## Sperm associated antigen 9 (SPAG9), Chlorocebus sabaeus

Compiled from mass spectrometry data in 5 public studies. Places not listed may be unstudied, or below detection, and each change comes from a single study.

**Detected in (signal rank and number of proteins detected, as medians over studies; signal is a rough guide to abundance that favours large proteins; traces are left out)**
* Vero E6 cells — no. 540 of 5100 (2 studies, 430 to 640)
* Vero E6 cells (Chlorocebus sabaeus with Severe acute respiratory syndrome coronavirus 2) — no. 840 of 4300 (4 studies, 360 to 1000)
* COS-7 cells — no. 1800 of 7900 (1 study)